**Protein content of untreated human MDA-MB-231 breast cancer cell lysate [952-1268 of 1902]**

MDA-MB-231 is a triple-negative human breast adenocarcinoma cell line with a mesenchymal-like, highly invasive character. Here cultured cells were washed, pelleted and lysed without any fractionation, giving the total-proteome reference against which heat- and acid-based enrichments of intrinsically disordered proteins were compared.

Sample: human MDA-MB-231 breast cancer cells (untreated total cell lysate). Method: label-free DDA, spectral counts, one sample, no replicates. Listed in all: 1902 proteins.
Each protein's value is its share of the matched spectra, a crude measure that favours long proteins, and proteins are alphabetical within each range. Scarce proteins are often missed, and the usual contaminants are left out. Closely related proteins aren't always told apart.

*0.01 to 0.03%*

| Symbol | Name |
| --- | --- |
| ACACA | Acetyl-CoA carboxylase 1 |
| ACADM | Medium-chain specific acyl-CoA dehydrogenase, mitochondrial |
| ACBD3 | Golgi resident protein GCP60 |
| ADAM8 | Disintegrin and metalloproteinase domain-containing protein 8 |
| ADH5 | Alcohol dehydrogenase class-3 |
| ADK | Adenosine kinase |
| ADRM1 | Proteasomal ubiquitin receptor ADRM1 |
| AGR2 | Anterior gradient protein 2 homolog |
| AHSA1 | Activator of 90 kDa heat shock protein ATPase homolog 1 |
| AIP | AH receptor-interacting protein |
| AKR1A1 | Aldo-keto reductase family 1 member A1 |
| AKR7A2 | Aflatoxin B1 aldehyde reductase member 2 |
| ANLN | Anillin |
| ANP32E | Acidic leucine-rich nuclear phosphoprotein 32 family member E |
| AP1B1 | AP-1 complex subunit beta-1 |
| AP2A2 | AP-2 complex subunit alpha-2 |
| AP3B1 | AP-3 complex subunit beta-1 |
| AP3M1 | AP-3 complex subunit mu-1 |
| ARF4 | ADP-ribosylation factor 4 |
| ARF6 | ADP-ribosylation factor 6 |
| ARFIP1 | Arfaptin-1 |
| ARPC4 | Actin-related protein 2/3 complex subunit 4 |
| ATP1B1 | Sodium/potassium-transporting ATPase subunit beta-1 |
| ATP5PD | ATP synthase peripheral stalk subunit d, mitochondrial |
| ATP6V1B2 | V-type proton ATPase subunit B, brain isoform |
| ATXN2L | Ataxin-2-like protein |
| BAX | Apoptosis regulator BAX |
| BCAS2 | Pre-mRNA-splicing factor SPF27 |
| BCCIP | BRCA2 and CDKN1A-interacting protein |
| BLVRA | Biliverdin reductase A |
| BPNT1 | 3'(2'),5'-bisphosphate nucleotidase 1 |
| BSG | Basigin |
| BTF3 | Transcription factor BTF3 |
| BYSL | Bystin |
| CAB39 | Calcium-binding protein 39 |
| CALB2 | Calretinin |
| CARM1 | Histone-arginine methyltransferase CARM1 |
| CAVIN2 | Caveolae-associated protein 2 |
| CAVIN3 | Caveolae-associated protein 3 |
| CCDC124 | Coiled-coil domain-containing protein 124 |
| CEP170 | Centrosomal protein of 170 kDa |
| CERS2 | Ceramide synthase 2 |
| CHMP4B | Charged multivesicular body protein 4b |
| CHMP5 | Charged multivesicular body protein 5 |
| CHORDC1 | Cysteine and histidine-rich domain-containing protein 1 |
| CIAPIN1 | Anamorsin |
| CLINT1 | Clathrin interactor 1 |
| CLPP | ATP-dependent Clp protease proteolytic subunit, mitochondrial |
| CLTA | Clathrin light chain A |
| CNBP | CCHC-type zinc finger nucleic acid binding protein |
| CNN2 | Calponin-2 |
| CNOT1 | CCR4-NOT transcription complex subunit 1 |
| COPS6 | COP9 signalosome complex subunit 6 |
| COPS8 | COP9 signalosome complex subunit 8 |
| COX4I1 | Cytochrome c oxidase subunit 4 isoform 1, mitochondrial |
| CRKL | Crk-like protein |
| CRTAP | Cartilage-associated protein |
| CRYZ | Quinone oxidoreductase |
| CSNK2B | Casein kinase II subunit beta |
| CSTF3 | Cleavage stimulation factor subunit 3 |
| CTBP1 | C-terminal-binding protein 1 |
| CTNNB1 | Catenin beta-1 |
| CTNNBL1 | Beta-catenin-like protein 1 |
| CTSA | Lysosomal protective protein |
| CTSB | Cathepsin B |
| CTSZ | Cathepsin Z |
| CYRIB | CYFIP-related Rac1 interactor B |
| DAZAP1 | DAZ-associated protein 1 |
| DCPS | m7GpppX diphosphatase |
| DDAH1 | N(G),N(G)-dimethylarginine dimethylaminohydrolase 1 |
| DDAH2 | Putative hydrolase DDAH2 |
| DDOST | Dolichyl-diphosphooligosaccharide--protein glycosyltransferase 48 kDa subunit |
| DDX39B | Spliceosome RNA helicase DDX39B |
| DDX42 | ATP-dependent RNA helicase DDX42 |
| DDX54 | ATP-dependent RNA helicase DDX54 |
| DECR1 | 2,4-dienoyl-CoA reductase [(3E)-enoyl-CoA-producing], mitochondrial |
| DIS3 | Exosome complex exonuclease RRP44 |
| DLST | Dihydrolipoyllysine-residue succinyltransferase component of 2-oxoglutarate dehydrogenase complex, mitochondrial |
| DNAJC3 | DnaJ homolog subfamily C member 3 |
| DNAJC7 | DnaJ homolog subfamily C member 7 |
| DNAJC9 | DnaJ homolog subfamily C member 9 |
| DTYMK | Thymidylate kinase |
| DYNLL1 | Dynein light chain 1, cytoplasmic |
| ECE1 | Endothelin-converting enzyme 1 |
| EHD2 | EH domain-containing protein 2 |
| EIF2AK2 | Interferon-induced, double-stranded RNA-activated protein kinase |
| EIF2B1 | Translation initiation factor eIF2B subunit alpha |
| EIF3K | Eukaryotic translation initiation factor 3 subunit K |
| EIF6 | Eukaryotic translation initiation factor 6 |
| ELAC2 | Zinc phosphodiesterase ELAC protein 2 |
| ELMO2 | Engulfment and cell motility protein 2 |
| ELOC | Elongin-C |
| ENO2 | Gamma-enolase |
| EPS15L1 | Epidermal growth factor receptor substrate 15-like 1 |
| EXOSC7 | Exosome complex component RRP42 |
| FDPS | Farnesyl pyrophosphate synthase |
| FH | Fumarate hydratase, mitochondrial |
| FKBP3 | Peptidyl-prolyl cis-trans isomerase FKBP3 |
| FLOT2 | Flotillin-2 |
| FXR2 | RNA-binding protein FXR2 |
| G3BP2 | Ras GTPase-activating protein-binding protein 2 |
| GALE | UDP-glucose 4-epimerase |
| GALNT2 | Polypeptide N-acetylgalactosaminyltransferase 2 |
| GAPVD1 | GTPase-activating protein and VPS9 domain-containing protein 1 |
| GBF1 | Golgi-specific brefeldin A-resistance guanine nucleotide exchange factor 1 |
| GLOD4 | Glyoxalase domain-containing protein 4 |
| GMFB | Glia maturation factor beta |
| GNPNAT1 | Glucosamine 6-phosphate N-acetyltransferase |
| GNS | N-acetylglucosamine-6-sulfatase |
| GPS1 | COP9 signalosome complex subunit 1 |
| GTF2F1 | General transcription factor IIF subunit 1 |
| HACD3 | Very-long-chain (3R)-3-hydroxyacyl-CoA dehydratase 3 |
| HADH | Hydroxyacyl-coenzyme A dehydrogenase, mitochondrial |
| HDGF | Hepatoma-derived growth factor |
| HERC4 | Probable E3 ubiquitin-protein ligase HERC4 |
| HINT1 | Adenosine 5'-monophosphoramidase HINT1 |
| HMGA1 | High mobility group protein HMG-I/HMG-Y |
| HMGB2 | High mobility group protein B2 |
| HMOX2 | Heme oxygenase 2 |
| HNRNPAB | Heterogeneous nuclear ribonucleoprotein A/B |
| HNRNPDL | Heterogeneous nuclear ribonucleoprotein D-like |
| HP1BP3 | Heterochromatin protein 1-binding protein 3 |
| HSDL2 | Hydroxysteroid dehydrogenase-like protein 2 |
| HSPB1 | Heat shock protein beta-1 |
| IFI16 | Gamma-interferon-inducible protein 16 |
| IFIT3 | Interferon-induced protein with tetratricopeptide repeats 3 |
| IGBP1 | Immunoglobulin-binding protein 1 |
| IGFBP4 | Insulin-like growth factor-binding protein 4 |
| IGFBP7 | Insulin-like growth factor-binding protein 7 |
| IMPA1 | Inositol monophosphatase 1 |
| IPO9 | Importin-9 |
| KPNA6 | Importin subunit alpha-7 |
| KRI1 | Protein KRI1 homolog |
| LACTB2 | Endoribonuclease LACTB2 |
| LAMP1 | Lysosome-associated membrane glycoprotein 1 |
| LARP1 | La-related protein 1 |
| LBR | Delta(14)-sterol reductase LBR |
| LDLR | Low-density lipoprotein receptor |
| LEMD2 | LEM domain-containing protein 2 |
| LPXN | Leupaxin |
| LUC7L2 | Putative RNA-binding protein Luc7-like 2 |
| LYAR | Cell growth-regulating nucleolar protein |
| MANF | Mesencephalic astrocyte-derived neurotrophic factor |
| MARCKSL1 | MARCKS-related protein |
| MAT2A | S-adenosylmethionine synthase isoform type-2 |
| MCAM | Cell surface glycoprotein MUC18 |
| MCM4 | DNA replication licensing factor MCM4 |
| METAP2 | Methionine aminopeptidase 2 |
| MMP14 | Matrix metalloproteinase-14 |
| MRTO4 | mRNA turnover protein 4 homolog |
| MSH2 | DNA mismatch repair protein Msh2 |
| MTCH2 | Mitochondrial carrier homolog 2 |
| MYDGF | Myeloid-derived growth factor |
| NAA25 | N-alpha-acetyltransferase 25, NatB auxiliary subunit |
| NAA50 | N-alpha-acetyltransferase 50 |
| NACA | Nascent polypeptide-associated complex subunit alpha |
| NCKAP1 | Nck-associated protein 1 |
| NCSTN | Nicastrin |
| NEK7 | Serine/threonine-protein kinase Nek7 |
| NHLRC2 | NHL repeat-containing protein 2 |
| NOP2 | 28S rRNA (cytosine(4447)-C(5))-methyltransferase |
| NPC2 | NPC intracellular cholesterol transporter 2 |
| NSDHL | Sterol-4-alpha-carboxylate 3-dehydrogenase, decarboxylating |
| NUCB2 | Nucleobindin-2 |
| NUDT21 | Cleavage and polyadenylation specificity factor subunit 5 |
| NUP133 | Nuclear pore complex protein Nup133 |
| NUTF2 | Nuclear transport factor 2 |
| OSBP | Oxysterol-binding protein 1 |
| OSBPL3 | Oxysterol-binding protein-related protein 3 |
| OSTF1 | Osteoclast-stimulating factor 1 |
| PAIP1 | Polyadenylate-binding protein-interacting protein 1 |
| PBDC1 | Protein PBDC1 |
| PCYOX1 | Prenylcysteine oxidase 1 |
| PDAP1 | 28 kDa heat- and acid-stable phosphoprotein |
| PDCD6 | Programmed cell death protein 6 |
| PGM3 | Phosphoacetylglucosamine mutase |
| PIN1 | Peptidyl-prolyl cis-trans isomerase NIMA-interacting 1 |
| PITPNB | Phosphatidylinositol transfer protein beta isoform |
| PLOD2 | Procollagen-lysine,2-oxoglutarate 5-dioxygenase 2 |
| PLOD3 | Multifunctional procollagen lysine hydroxylase and glycosyltransferase LH3 |
| PODXL | Podocalyxin |
| POFUT1 | GDP-fucose protein O-fucosyltransferase 1 |
| POGLUT3 | Protein O-glucosyltransferase 3 |
| POLR2B | DNA-directed RNA polymerase II subunit RPB2 |
| PPID | Peptidyl-prolyl cis-trans isomerase D |
| PPP1R18 | Phostensin |
| PPP1R7 | Protein phosphatase 1 regulatory subunit 7 |
| PPP1R8 | Nuclear inhibitor of protein phosphatase 1 |
| PPP2R2A | Serine/threonine-protein phosphatase 2A 55 kDa regulatory subunit B alpha isoform |
| PPP6C | Serine/threonine-protein phosphatase 6 catalytic subunit |
| PRDX4 | Peroxiredoxin-4 |
| PRKACA | cAMP-dependent protein kinase catalytic subunit alpha |
| PRPF6 | Pre-mRNA-processing factor 6 |
| PRPSAP1 | Phosphoribosyl pyrophosphate synthase-associated protein 1 |
| PSMA3 | Proteasome subunit alpha type-3 |
| PSMA5 | Proteasome subunit alpha type-5 |
| PSMB3 | Proteasome subunit beta type-3 |
| PSMB5 | Proteasome subunit beta type-5 |
| PSMB7 | Proteasome subunit beta type-7 |
| PSMD14 | 26S proteasome non-ATPase regulatory subunit 14 |
| PSMD7 | 26S proteasome non-ATPase regulatory subunit 7 |
| PTK7 | Inactive tyrosine-protein kinase 7 |
| PTPA | Serine/threonine-protein phosphatase 2A activator |
| PYCR2 | Pyrroline-5-carboxylate reductase 2 |
| RAB18 | Ras-related protein Rab-18 |
| RAB1B | Ras-related protein Rab-1B |
| RAB2A | Ras-related protein Rab-2A |
| RAB5A | Ras-related protein Rab-5A |
| RAB6A | Ras-related protein Rab-6A |
| RAE1 | mRNA export factor RAE1 |
| RAP1B | Ras-related protein Rap-1b |
| RBM25 | RNA-binding protein 25 |
| RBM4 | RNA-binding protein 4 |
| RCN1 | Reticulocalbin-1 |
| RDH11 | Retinol dehydrogenase 11 |
| RDX | Radixin |
| RFC2 | Replication factor C subunit 2 |
| RFC4 | Replication factor C subunit 4 |
| RFC5 | Replication factor C subunit 5 |
| RO60 | RNA-binding protein RO60 |
| RPL11 | Large ribosomal subunit protein uL5 |
| RPL14 | Large ribosomal subunit protein eL14 |
| RPL18 | Large ribosomal subunit protein eL18 |
| RPL18A | Large ribosomal subunit protein eL20 |
| RPL19 | Large ribosomal subunit protein eL19 |
| RPL30 | Large ribosomal subunit protein eL30 |
| RPL32 | Large ribosomal subunit protein eL32 |
| RPL34 | Large ribosomal subunit protein eL34 |
| RPL35 | Large ribosomal subunit protein uL29 |
| RPL35A | Large ribosomal subunit protein eL33 |
| RPL38 | Large ribosomal subunit protein eL38 |
| RPS18 | Small ribosomal subunit protein uS13 |
| RPS25 | Small ribosomal subunit protein eS25 |
| RRM1 | Ribonucleoside-diphosphate reductase large subunit |
| RSU1 | Ras suppressor protein 1 |
| S100A10 | Protein S100-A10 |
| S100A13 | Protein S100-A13 |
| SACM1L | Phosphatidylinositol-3-phosphatase SAC1 |
| SAE1 | SUMO-activating enzyme subunit 1 |
| SAFB | Scaffold attachment factor B1 |
| SARNP | SAP domain-containing ribonucleoprotein |
| SART1 | U4/U6.U5 tri-snRNP-associated protein 1 |
| SBDS | Ribosome maturation protein SBDS |
| SDCBP | Syntenin-1 |
| SEC13 | Protein SEC13 homolog |
| SEC22B | Vesicle-trafficking protein SEC22b |
| SEC23B | Protein transport protein Sec23B |
| SEC61A1 | Protein transport protein Sec61 subunit alpha isoform 1 |
| SEPTIN10 | Septin-10 |
| SET | Protein SET |
| SF3A2 | Splicing factor 3A subunit 2 |
| SGTA | Small glutamine-rich tetratricopeptide repeat-containing protein alpha |
| SH3BGRL | Adapter SH3BGRL |
| SH3GL1 | Endophilin-A2 |
| SLC16A3 | Monocarboxylate transporter 4 |
| SLC1A5 | Neutral amino acid transporter B(0) |
| SLC25A6 | ADP/ATP translocase 3 |
| SLC29A1 | Equilibrative nucleoside transporter 1 |
| SLC2A1 | Solute carrier family 2, facilitated glucose transporter member 1 |
| SLC35B2 | Adenosine 3'-phospho 5'-phosphosulfate transporter 1 |
| SLC7A5 | Large neutral amino acids transporter small subunit 1 |
| SMARCA4 | SWI/SNF-related matrix-associated actin-dependent regulator of chromatin subfamily A member 4 |
| SMS | Spermine synthase |
| SMU1 | WD40 repeat-containing protein SMU1 |
| SNRPA | U1 small nuclear ribonucleoprotein A |
| SNX3 | Sorting nexin-3 |
| SON | Protein SON |
| SORD | Sorbitol dehydrogenase |
| SRM | Spermidine synthase |
| SRP14 | Signal recognition particle 14 kDa protein |
| SRPRB | Signal recognition particle receptor subunit beta |
| SSBP1 | Single-stranded DNA-binding protein, mitochondrial |
| SSR1 | Translocon-associated protein subunit alpha |
| STAU1 | Double-stranded RNA-binding protein Staufen homolog 1 |
| STXBP2 | Syntaxin-binding protein 2 |
| SUMF2 | Inactive C-alpha-formylglycine-generating enzyme 2 |
| SUMO2 | Small ubiquitin-related modifier 2 |
| SUPT5H | Transcription elongation factor SPT5 |
| SURF4 | Surfeit locus protein 4 |
| TBCB | Tubulin-folding cofactor B |
| TCOF1 | Treacle protein |
| TFAM | Transcription factor A, mitochondrial |
| TFG | Protein TFG |
| TIAL1 | Nucleolysin TIAR |
| TIMM50 | Mitochondrial import inner membrane translocase subunit TIM50 |
| TIPRL | TIP41-like protein |
| TMED10 | Transmembrane emp24 domain-containing protein 10 |
| TMED9 | Transmembrane emp24 domain-containing protein 9 |
| TMEM33 | Transmembrane protein 33 |
| TOP2B | DNA topoisomerase 2-beta |
| TPM3 | Tropomyosin alpha-3 chain |
| TRA2A | Transformer-2 protein homolog alpha |
| TRMT10C | tRNA methyltransferase 10 homolog C |
| TST | Thiosulfate sulfurtransferase |
| TTC38 | Tetratricopeptide repeat protein 38 |
| TXLNA | Alpha-taxilin |
| TYMS | Thymidylate synthase |
| UBA3 | NEDD8-activating enzyme E1 catalytic subunit |
| UBE2L3 | Ubiquitin-conjugating enzyme E2 L3 |
| UBE2M | NEDD8-conjugating enzyme Ubc12 |
| UBE2V1 | Ubiquitin-conjugating enzyme E2 variant 1 |
| UBLCP1 | Ubiquitin-like domain-containing CTD phosphatase 1 |
| UBXN1 | UBX domain-containing protein 1 |
| UCHL3 | Ubiquitin carboxyl-terminal hydrolase isozyme L3 |
| UFD1 | Ubiquitin recognition factor in ER-associated degradation protein 1 |
| UMPS | Uridine 5'-monophosphate synthase |
| USP10 | Ubiquitin carboxyl-terminal hydrolase 10 |
| VAC14 | Protein VAC14 homolog |
| VAT1 | Synaptic vesicle membrane protein VAT-1 homolog |
| VPS26A | Vacuolar protein sorting-associated protein 26A |
| VPS37B | Vacuolar protein sorting-associated protein 37B |
| VRK1 | Serine/threonine-protein kinase VRK1 |
| WDR77 | Methylosome protein WDR77 |
| WFS1 | Wolframin |
| XPOT | Exportin-T |
| YAP1 | Transcriptional coactivator YAP1 |
| YWHAG | 14-3-3 protein gamma |